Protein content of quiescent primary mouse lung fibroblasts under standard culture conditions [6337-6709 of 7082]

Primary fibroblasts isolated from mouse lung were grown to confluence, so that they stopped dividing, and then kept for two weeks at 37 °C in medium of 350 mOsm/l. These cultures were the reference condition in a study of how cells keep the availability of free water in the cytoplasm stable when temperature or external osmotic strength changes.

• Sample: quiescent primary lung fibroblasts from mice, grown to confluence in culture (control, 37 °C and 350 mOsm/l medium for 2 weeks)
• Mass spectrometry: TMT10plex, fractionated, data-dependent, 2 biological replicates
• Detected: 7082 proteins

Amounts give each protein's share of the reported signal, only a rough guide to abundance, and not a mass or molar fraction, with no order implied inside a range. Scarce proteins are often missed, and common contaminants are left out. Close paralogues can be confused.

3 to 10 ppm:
Symbol	Accession	Protein name
Abcc10	Q8R4P9	ATP-binding cassette sub-family C member 10
Abhd1	Q9QZC8	Protein ABHD1
Acot8	P58137	Acyl-coenzyme A thioesterase 8
Adcy9	P51830	Adenylate cyclase type 9
Adm	P97297	Pro-adrenomedullin
Afmid	Q8K4H1	Kynurenine formamidase
Akt1s1	Q9D1F4	Proline-rich AKT1 substrate 1
Alkbh1	P0CB42	Nucleic acid dioxygenase ALKBH1
Alkbh6	Q8K2U2	Probable RNA/DNA demethylase ALKBH6
Amot	Q8VHG2	Angiomotin
Amz2	Q400C8	Archaemetzincin-2
Ank2	Q8C8R3	Ankyrin-2
Ano8	Q6PB70	Anoctamin-8
Aoc2/Aoc3	Q812C9	Amine oxidase [copper-containing] 2
Ap5b1	Q3TAP4	AP-5 complex subunit beta-1
Ap5z1	Q3U829	AP-5 complex subunit zeta-1
Aplf	Q9D842	Aprataxin and PNK-like factor
Arl13b	Q640N2	ADP-ribosylation factor-like protein 13B
Arl6ip6	Q8BH07	ADP-ribosylation factor-like protein 6-interacting protein 6
Asb6	Q91ZU1	Ankyrin repeat and SOCS box protein 6
Atf1	P81269	Cyclic AMP-dependent transcription factor ATF-1
Atf4	Q06507	Cyclic AMP-dependent transcription factor ATF-4
Atg13	Q91YI1	Autophagy-related protein 13
Atg4c	Q811C2	Cysteine protease ATG4C
Atp10d	Q8K2X1	Phospholipid-transporting ATPase VD
Atraid	Q6PGD0	All-trans retinoic acid-induced differentiation factor
Bccip	Q9CWI3	BRCA2 and CDKN1A-interacting protein
Bmi1	P25916	Polycomb complex protein BMI-1
Bmpr2	O35607	Bone morphogenetic protein receptor type-2
Brat1	Q8C3R1	Integrator complex assembly factor BRAT1
Bst2	Q8R2Q8	Bone marrow stromal antigen 2
C1qtnf5	Q8K479	Complement C1q tumor necrosis factor-related protein 5
C1rl	Q3UZ09	Complement C1r subcomponent-like protein
Ca2	P00920	Carbonic anhydrase 2
Camlg	P49070	Guided entry of tail-anchored proteins factor CAMLG
Cars2	Q8BYM8	Probable cysteine--tRNA ligase, mitochondrial
Cby1	Q9D1C2	Protein chibby homolog 1
Ccdc86	Q9JJ89	Coiled-coil domain-containing protein 86
Ccdc88b	Q4QRL3	Coiled-coil domain-containing protein 88B
Cdan1	Q8CC12	Codanin-1
Cdk5rap2	Q8K389	CDK5 regulatory subunit-associated protein 2
Cebpd	Q00322	CCAAT/enhancer-binding protein delta
Cenpq	Q9CPQ5	Centromere protein Q
Cep85	Q8BMK0	Centrosomal protein of 85 kDa
Cgref1	Q8R1U2	Cell growth regulator with EF hand domain protein 1
Chek2	Q9Z265	Serine/threonine-protein kinase Chk2
Chic2	Q9D9G3	Cysteine-rich hydrophobic domain-containing protein 2
Chka	O54804	Choline kinase alpha
Chn2	Q80XD1	Beta-chimaerin
Chrac1	Q9JKP8	Chromatin accessibility complex protein 1
Ciao2b	Q9D187	Cytosolic iron-sulfur assembly component 2B
Cinp	Q9D0V8	Cyclin-dependent kinase 2-interacting protein
Cks1b	P61025	Cyclin-dependent kinases regulatory subunit 1
Cmtm6	Q9CZ69	CKLF-like MARVEL transmembrane domain-containing protein 6
Cnnm2	Q3TWN3	Metal transporter CNNM2
Coil	Q5SU73	Coilin
Cpne8	Q9DC53	Copine-8
Crybg1	E9PVP1	Crystallin beta-gamma domain containing 1
Cybrd1	Q925G2	Plasma membrane ascorbate-dependent reductase CYBRD1
Cyp1b1	Q64429	Cytochrome P450 1B1
Dact3	Q0PHV7	Dapper homolog 3
Dalrd3	Q6PJN8	DALR anticodon-binding domain-containing protein 3
Dck	P43346	Deoxycytidine kinase
Ddr1	Q03146	Epithelial discoidin domain-containing receptor 1
Def6	Q8C2K1	Differentially expressed in FDCP 6
Dffa	O54786	DNA fragmentation factor subunit alpha
Dhrs13	Q5SS80	Dehydrogenase/reductase SDR family member 13
Dhx35	A2ACQ1	Probable ATP-dependent RNA helicase DHX35
Dixdc1	Q80Y83	Dixin
Dlgap5	Q8K4R9	Disks large-associated protein 5
Dmxl2	Q8BPN8	DmX-like protein 2
Dock6	Q8VDR9	Dedicator of cytokinesis protein 6
Dolk	Q8R2Y3	Dolichol kinase
Dtx3l	Q3UIR3	E3 ubiquitin-protein ligase DTX3L
Dusp23	Q6NT99	Dual specificity protein phosphatase 23
Ei24	Q61070	Etoposide-induced protein 2.4
Eif4ebp2	P70445	Eukaryotic translation initiation factor 4E-binding protein 2
Elf4	Q9Z2U4	ETS-related transcription factor Elf-4
Enpp3	Q6DYE8	Ectonucleotide pyrophosphatase/phosphodiesterase family member 3
Entpd3	Q8BFW6	Ectonucleoside triphosphate diphosphohydrolase 3
Entpd4	Q9DBT4	Ectonucleoside triphosphate diphosphohydrolase 4
Ets1	P27577	Protein C-ets-1
Evc	P57680	EvC complex member EVC
Exoc6	Q8R313	Exocyst complex component 6
Ezh2	Q61188	Histone-lysine N-methyltransferase EZH2
F8a1	Q00558	40-kDa huntingtin-associated protein
Fam8a1	Q3URQ4	Family with sequence similarity 8, member A1
Fancd2	Q80V62	Fanconi anemia group D2 protein homolog
Fbrsl1	E9Q9T0	Fibrosin-like 1
Fbxl15	Q91W61	F-box/LRR-repeat protein 15
Fbxo11	Q7TPD1	F-box only protein 11
Fdft1	P53798	Squalene synthase
Fgf21	Q9JJN1	Fibroblast growth factor 21
Fibin	Q9CQS3	Fin bud initiation factor homolog
Fmo3	P97501	Flavin-containing monooxygenase 3
Foxp4	Q9DBY0	Forkhead box protein P4
Fry	E9Q8I9	Protein furry homolog
Fxyd1	Q9Z239	Phospholemman
Gabpb1	Q3UT69	GA repeat binding protein, beta 1
Gas2l1	Q8JZP9	GAS2-like protein 1
Gda	Q9R111	Guanine deaminase
Gfpt2	Q9Z2Z9	Glutamine--fructose-6-phosphate aminotransferase [isomerizing] 2
Gm20547	B8JJN0	Complement C2
Gm45808	A0A1B0GSH8	Predicted gene 45808
Gnptab	Q69ZN6	N-acetylglucosamine-1-phosphotransferase subunits alpha/beta
Grk6	O70293	G protein-coupled receptor kinase 6
Gtf2a2	Q80ZM7	Transcription initiation factor IIA subunit 2
Gtf3c3	Q3TMP1	General transcription factor IIIC, polypeptide 3
Gtse1	Q8R080	G2 and S phase-expressed protein 1
H1-4	P43274	Histone H1.4
H13	A3KGR9	Histocompatibility 13
H2-M3	Q31093	Histocompatibility 2, M region locus 3
H2-T23	P06339	H-2 class I histocompatibility antigen, D-37 alpha chain
H3c2/H3c1	P84228	Histone H3.2
Herc2	Q4U2R1	E3 ubiquitin-protein ligase HERC2
Hgsnat	Q3UDW8	Heparan-alpha-glucosaminide N-acetyltransferase
Hopx	Q8R1H0	Homeodomain-only protein
Hps1	O08983	BLOC-3 complex member HPS1
Hspb6	Q5EBG6	Heat shock protein beta-6
Hycc1	Q6P9N1	Hyccin
Iba57	Q8CAK1	Iron-sulfur cluster assembly factor IBA57, mitochondrial
Ica1	P97411	Islet cell autoantigen 1
Igf2bp1	O88477	Insulin-like growth factor 2 mRNA-binding protein 1
Inafm2	A0A1L1STD6	InaF motif containing 2
Ints10	Q8K2A7	Integrator complex subunit 10
Jmjd1c	Q69ZK6	Probable JmjC domain-containing histone demethylation protein 2C
Kics2	Q6P1I3	KICSTOR subunit 2
Klf3	Q60980	Krueppel-like factor 3
Klhdc2	Q4G5Y1	Kelch domain-containing protein 2
Kmt2d	Q6PDK2	Histone-lysine N-methyltransferase 2D
Lhfpl6	Q8BM86	LHFPL tetraspan subfamily member 6 protein
Lmo7	B7ZN52	Lmo7 protein
Lnx2	Q91XL2	Ligand of Numb protein X 2
Lrmda	Q9D9B4	Leucine-rich melanocyte differentiation-associated protein
Lrrk2	Q5S006	Leucine-rich repeat serine/threonine-protein kinase 2
Magee1	Q6PCZ4	Melanoma-associated antigen E1
Mageh1	Q9NWG9	Melanoma-associated antigen H1
Man1c1	Q6NXK9	alpha-1,2-Mannosidase
Mast2	Q60592	Microtubule-associated serine/threonine-protein kinase 2
Mb21d2	Q8C525	Nucleotidyltransferase MB21D2
Mbd1	Q9Z2E2	Methyl-CpG-binding domain protein 1
Mbip	Q99LQ1	MAP3K12-binding inhibitory protein 1
Mblac2	Q8BL86	Acyl-coenzyme A thioesterase MBLAC2
Mbp	P04370	Myelin basic protein
Mdc1	Q5PSV9	Mediator of DNA damage checkpoint protein 1
Med20	Q9R0X0	Mediator of RNA polymerase II transcription subunit 20
Mettl1	Q9Z120	tRNA (guanine-N(7)-)-methyltransferase
Mettl2	Q8BMK1	tRNA N(3)-cytidine methyltransferase METTL2
Mettl3	Q8C3P7	N(6)-adenosine-methyltransferase catalytic subunit METTL3
Mideas	E9Q2I4	Mitotic deacetylase associated SANT domain protein
Mlx	O08609	Max-like protein X
Morc4	Q8BMD7	MORC family CW-type zinc finger protein 4
Mospd1	Q8VEL0	Motile sperm domain-containing protein 1
Mrpl14	Q9D1I6	Large ribosomal subunit protein uL14m
Mrpl27	Q99N92	Large ribosomal subunit protein bL27m
Mrpl30	Q9D7N6	Large ribosomal subunit protein uL30m
Mrpl55	Q9CZ83	Large ribosomal subunit protein mL55
Mrps14	Q9CR88	Small ribosomal subunit protein uS14m
Msantd2	Q6NZR2	Myb/SANT-like DNA-binding domain-containing protein 2
Mtatp6	P00848	ATP synthase F(0) complex subunit a
Mtif3	Q9CZD5	Translation initiation factor IF-3, mitochondrial
Mtmr3	Q8K296	Phosphatidylinositol-3,5-bisphosphate 3-phosphatase MTMR3
Mtrr	Q8C1A3	Methionine synthase reductase
N4bp2l2	Q8JZS6	NEDD4-binding protein 2-like 2
Naa38	Q9D2U5	N-alpha-acetyltransferase 38, NatC auxiliary subunit
Nat9	Q3UG98	Alpha/beta-tubulin-N-acetyltransferase 9
Ncoa1	P70365	Nuclear receptor coactivator 1
Ncoa7	Q6DFV7	Nuclear receptor coactivator 7
Nde1	Q9CZA6	Nuclear distribution protein nudE homolog 1
Ndufb2	Q9CPU2	NADH dehydrogenase [ubiquinone] 1 beta subcomplex subunit 2, mitochondrial
Nemp1	Q6ZQE4	Nuclear envelope integral membrane protein 1
Neu3	Q9JMH7	Sialidase-3
Nfatc4	Q8K120	Nuclear factor of activated T-cells, cytoplasmic 4
Nfkbib	Q60778	NF-kappa-B inhibitor beta
Nmnat1	Q9EPA7	Nicotinamide/nicotinic acid mononucleotide adenylyltransferase 1
Nop9	Q8BMC4	Nucleolar protein 9
Nsun4	Q9CZ57	5-cytosine rRNA methyltransferase NSUN4
Nucks1	Q80XU3	Nuclear ubiquitous casein and cyclin-dependent kinase substrate 1
Ociad2	Q9D8W7	OCIA domain-containing protein 2
Ogfod3	Q9D136	2-oxoglutarate and iron-dependent oxygenase domain-containing protein 3
Olr1	Q9EQ09	Oxidized low-density lipoprotein receptor 1
Otud5	Q3U2S4	OTU domain-containing protein 5
P3h2	Q8CG71	Prolyl 3-hydroxylase 2
P4ha3	Q6W3F0	Prolyl 4-hydroxylase subunit alpha-3
P4htm	Q8BG58	Transmembrane prolyl 4-hydroxylase
Parp9	Q8CAS9	Protein mono-ADP-ribosyltransferase PARP9
Patj	Q63ZW7	InaD-like protein
Patz1	Q5NBY9	POZ (BTB) and AT hook-containing zinc finger 1
Pcnx3	Q8VI59	Pecanex-like protein 3
Pde7a	P70453	High affinity 3',5'-cyclic-AMP phosphodiesterase 7A
Pex16	Q91XC9	Peroxisomal membrane protein PEX16
Pias1	O88907	E3 SUMO-protein ligase PIAS1
Plce1	Q8K4S1	1-phosphatidylinositol 4,5-bisphosphate phosphodiesterase epsilon-1
Plekhh3	Q8VCE9	Pleckstrin homology domain-containing family H member 3
Plekhm1	Q7TSI1	Pleckstrin homology domain-containing family M member 1
Plscr4	P58196	Phospholipid scramblase 4
Plxnb1	Q8CJH3	Plexin-B1
Plxnd1	Q3UH93	Plexin-D1
Pola2	P33611	DNA polymerase alpha subunit B
Polg	P54099	DNA polymerase subunit gamma-1
Ppip5k1	A2ARP1	Inositol hexakisphosphate and diphosphoinositol-pentakisphosphate kinase 1
Prkce	P16054	Protein kinase C epsilon type
Prr12	E9PYL2	Proline-rich protein 12
Prr14	Q7TPN9	Proline-rich protein 14
Ptges	Q9JM51	Prostaglandin E synthase
Ptms	Q66JR8	Ptms protein
Pxylp1	Q8BHA9	2-phosphoxylose phosphatase 1
Q3U6N9	Q3U6N9	UPF0488 protein C8orf33 homolog
Q99KU6	Q99KU6	Bombesin receptor-activated protein C6orf89 homolog
R3hdm4	Q4VBF2	R3H domain-containing protein 4
Rab29	Q91YQ1	Ras-related protein Rab-7L1
Rabl2	E9Q9D5	Rab-like protein 2A
Rcsd1	Q3UZA1	CapZ-interacting protein
Recql5	Q8VID5	ATP-dependent DNA helicase Q5
Reep4	Q8K072	Receptor expression-enhancing protein 4
Retreg3	Q9CQV4	Reticulophagy regulator 3
Rfx3	P48381	Transcription factor RFX3
Rfx7	F8VPJ6	DNA-binding protein RFX7
Rfxap	Q8VCG9	Regulatory factor X-associated protein
Rgs12	Q8CGE9	Regulator of G-protein signaling 12
Rin3	P59729	Ras and Rab interactor 3
Riok2	Q9CQS5	Serine/threonine-protein kinase RIO2
Rnd1	Q8BLR7	Rho-related GTP-binding protein Rho6
Rps27l	Q6ZWY3	Small ribosomal subunit protein eS27-like
Rpusd2	Q149F1	Pseudouridylate synthase RPUSD2
Rrad	O88667	GTP-binding protein RAD
Rreb1	Q3UH06	Ras-responsive element-binding protein 1
Rrn3	B2RS91	RNA polymerase I-specific transcription initiation factor RRN3
Rrp1	P56183	Ribosomal RNA processing protein 1 homolog A
Rsbn1l	A0A0G2JEI9	Round spermatid basic protein 1-like
Rxrb	P28704	Retinoic acid receptor RXR-beta
S1pr2	P52592	Sphingosine 1-phosphate receptor 2
Scarf2	P59222	Scavenger receptor class F member 2
Senp6	B7ZWN9	Sentrin-specific protease 6
Serping1	P97290	Plasma protease C1 inhibitor
Setdb1	O88974	Histone-lysine N-methyltransferase SETDB1
Sft2d3	Q9CSV6	Vesicle transport protein SFT2C
Sh3bp2	Q06649	SH3 domain-binding protein 2
Shfl	Q8CAK3	Shiftless antiviral inhibitor of ribosomal frameshifting protein homolog
Shpk	Q9D5J6	Sedoheptulokinase
Sik2	Q8CFH6	Serine/threonine-protein kinase SIK2
Sipa1l2	Q80TE4	Signal-induced proliferation-associated 1-like protein 2
Slc19a1	P41438	Reduced folate transporter
Slc22a23	Q3UHH2	Solute carrier family 22 member 23
Slc25a19	Q9DAM5	Mitochondrial thiamine pyrophosphate carrier
Slc25a42	Q8R0Y8	Mitochondrial coenzyme A transporter SLC25A42
Slc26a11	Q80ZD3	Sodium-independent sulfate anion transporter
Slc30a1	Q60738	Proton-coupled zinc antiporter SLC30A1
Slc35e1	Q8CD26	Solute carrier family 35 member E1
Slc38a1	Q8K2P7	Sodium-coupled neutral amino acid symporter 1
Slc39a13	Q8BZH0	Zinc transporter ZIP13
Slc44a1	Q6X893	Choline transporter-like protein 1
Slc49a4	Q8BFQ6	Solute carrier family 49 member 4
Snx13	Q6PHS6	Sorting nexin-13
Snx16	Q8C080	Sorting nexin-16
Sod3	O09164	Extracellular superoxide dismutase [Cu-Zn]
Sp110	Q8BVK9	Sp110 nuclear body protein
Spryd3	Q3UIZ3	B30.2/SPRY domain-containing protein
Sspn	Q62147	Sarcospan
St7l/St7	Q8K4P7	Suppressor of tumorigenicity 7 protein-like
Stard3	Q61542	StAR-related lipid transfer protein 3
Stard3nl	Q9DCI3	STARD3 N-terminal-like protein
Stx17	Q9D0I4	Syntaxin-17
Szt2	A2A9C3	KICSTOR complex protein SZT2
Taf4	A0A2I3BPN6	TATA-box binding protein associated factor 4
Taf6	Q62311	Transcription initiation factor TFIID subunit 6
Taf7	Q9R1C0	Transcription initiation factor TFIID subunit 7
Tbc1d12	Q6A039	TBC1 domain family member 12
Tcf7l1	Q9Z1J1	Transcription factor 7-like 1
Tctn1	Q8BZ64	Tectonic-1
Tent4b	Q68ED3	Terminal nucleotidyltransferase 4B
Thg1l	Q9CY52	Probable tRNA(His) guanylyltransferase
Tia1	P52912	Cytotoxic granule associated RNA binding protein TIA1
Timm29	Q8BGX2	Mitochondrial import inner membrane translocase subunit Tim29
Tll1	Q62381	Tolloid-like protein 1
Tmem151a	Q6GQT5	Transmembrane protein 151A
Tmem154	Q8C4Q9	Transmembrane protein 154
Tmem231	Q3U284	Transmembrane protein 231
Tmem41b	Q8K1A5	Transmembrane protein 41B
Tnfrsf10b	Q9QZM4	Tumor necrosis factor receptor superfamily member 10B
Tnrc18	Q80WC3	Trinucleotide repeat-containing gene 18 protein
Tnxb	Q3V5L4	Tenascin-X
Trim21	Q62191	E3 ubiquitin-protein ligase TRIM21
Trim35	Q8C006	E3 ubiquitin-protein ligase TRIM35
Trim65	Q8BFW4	E3 ubiquitin-protein ligase TRIM65
Trmu	Q9DAT5	Mitochondrial tRNA-specific 2-thiouridylase 1
Ttc17	E9PVB5	Tetratricopeptide repeat protein 17
Ttc19	Q8CC21	Tetratricopeptide repeat protein 19, mitochondrial
Ttc21b	Q0HA38	Tetratricopeptide repeat protein 21B
Ube2e2	Q91W82	Ubiquitin-conjugating enzyme E2 E2
Uhrf2	Q7TMI3	E3 ubiquitin-protein ligase UHRF2
Unc45b	Q8CGY6	Protein unc-45 homolog B
Urb2	E9Q7L1	URB2 ribosome biogenesis 2 homolog (S. cerevisiae)
Usp32	F8VPZ3	Ubiquitin carboxyl-terminal hydrolase 32
Usp45	Q8K387	Ubiquitin carboxyl-terminal hydrolase 45
Usp53	P15975	Ubiquitin carboxyl-terminal hydrolase 53
Wbp4	Q61048	WW domain-binding protein 4
Wdr20	Q3ULP2	WD repeat-containing protein 20
Wdr24	Q8CFJ9	GATOR2 complex protein WDR24
Wrap53	Q8VC51	Telomerase Cajal body protein 1
Wwc1	Q5SXA9	Protein KIBRA
Xiap	Q60989	E3 ubiquitin-protein ligase XIAP
Xxylt1	Q3U4G3	Xyloside xylosyltransferase 1
Yif1b	Q9CX30	Protein YIF1B
Yod1	Q8CB27	Ubiquitin thioesterase OTU1
Zbtb7b	Q64321	Zinc finger and BTB domain-containing protein 7B
Zfand1	Q8BFR6	AN1-type zinc finger protein 1
Zfand2b	Q91X58	AN1-type zinc finger protein 2B
Zfhx3	Q61329	Zinc finger homeobox protein 3
Zfp869	Q9DC47	Zinc finger protein 869
Zmym4	A2A791	Zinc finger MYM-type protein 4
Znf280d	Q68FE8	Zinc finger protein 280D
Znf655	Q9CZP3	Zinc finger protein 655
Znf740	Q6NZQ6	Zinc finger protein 740
Zscan21	Q07231	Zinc finger and SCAN domain-containing protein 21

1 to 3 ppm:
Symbol	Accession	Protein
1700025G04Rik	Q8K207	Uncharacterized protein C1orf21 homolog
Adam15	O88839	Disintegrin and metalloproteinase domain-containing protein 15
Ascc1	Q9D8Z1	Activating signal cointegrator 1 complex subunit 1
Ccser1	Q8C0C4	Serine-rich coiled-coil domain-containing protein 1
Ces1	Q8VCC2	Liver carboxylesterase 1
Clcn4	Q61418	H(+)/Cl(-) exchange transporter 4
Cnot6	Q8K3P5	CCR4-NOT transcription complex subunit 6
Cox4i2	Q91W29	Cytochrome c oxidase subunit 4 isoform 2, mitochondrial
Ctnnbip1	Q9JJN6	Beta-catenin-interacting protein 1
Cyhr1	Q9QXA1	Cysteine and histidine-rich protein 1
Dlc1	Q9R0Z9	Rho GTPase-activating protein 7
Esrp2	Q8K0G8	Epithelial splicing regulatory protein 2
Fam117a	Q7TNF9	Protein FAM117A
Fam53c	Q8BXQ8	Protein FAM53C
Foxj3	Q8BUR3	Forkhead box protein J3
Gnl3l	Q6PGG6	Guanine nucleotide-binding protein-like 3-like protein
Gpsm3	Q3U1Z5	G-protein-signaling modulator 3
Gramd1a	Q8VEF1	Protein Aster-A
Hbp1	Q8R316	HMG box-containing protein 1
Hps3	Q91VB4	BLOC-2 complex member HPS3
Irf2	P23906	Interferon regulatory factor 2
Kalrn	A2CG49	Kalirin
Kifc3	O35231	Kinesin-like protein KIFC3
Lin54	Q571G4	Protein lin-54 homolog
Lztr1	Q9CQ33	Leucine-zipper-like transcriptional regulator 1
Map2k7	Q8CE90	Dual specificity mitogen-activated protein kinase kinase 7
Mfsd8	Q8BH31	Major facilitator superfamily domain-containing protein 8
Mier1	Q5UAK0	Mesoderm induction early response protein 1
Mob3a/Mob3b/Mob3c	Q8BSU7	MOB kinase activator 3A
Mthfsd	D3Z0Q4	Methenyltetrahydrofolate synthase domain-containing protein
Nagpa	Q8BJ48	N-acetylglucosamine-1-phosphodiester alpha-N-acetylglucosaminidase
Nmd3	Q99L48	60S ribosomal export protein NMD3
Nt5m	Q8VCE6	5'(3')-deoxyribonucleotidase, mitochondrial
Ranbp10	Q6VN19	Ran-binding protein 10
Rc3h2	P0C090	Roquin-2
Rfx5	Q9JL61	DNA-binding protein Rfx5
Rgs16	P97428	Regulator of G-protein signaling 16
Rlig1	Q8BHN7	RNA ligase 1
Slc24a3	Q99PD7	Sodium/potassium/calcium exchanger 3
Slc41a3	Q921R8	Solute carrier family 41 member 3
Smim1	P0C8K7	Small integral membrane protein 1
St3gal4	Q91Y74	CMP-N-acetylneuraminate-beta-galactosamide-alpha-2,3-sialyltransferase 4
Stk11ip	Q3TAA7	Serine/threonine-protein kinase 11-interacting protein
Sumo3	Q9Z172	Small ubiquitin-related modifier 3
Tcaf1	Q8BNE1	TRPM8 channel-associated factor 1
Tfeb	Q9R210	Transcription factor EB
Tmem50b	Q9D1X9	Transmembrane protein 50B
Tnip1	Q9WUU8	TNFAIP3-interacting protein 1
Tprn	A2AI08	Taperin
Trim27	Q62158	Zinc finger protein RFP
Usp6nl	Q80XC3	USP6 N-terminal-like protein
Vsir	Q9D659	V-type immunoglobulin domain-containing suppressor of T-cell activation
Wnk3	Q80XP9	Serine/threonine-protein kinase WNK3
Zc3h6	Q8BYK8	Zinc finger CCCH domain-containing protein 6
Zfand3	Q497H0	AN1-type zinc finger protein 3
Zfx	P17012	Zinc finger X-chromosomal protein
Zmat1	Q3V0C1	Zinc finger matrin-type protein 1
Znf219	Q6IQX8	Zinc finger protein 219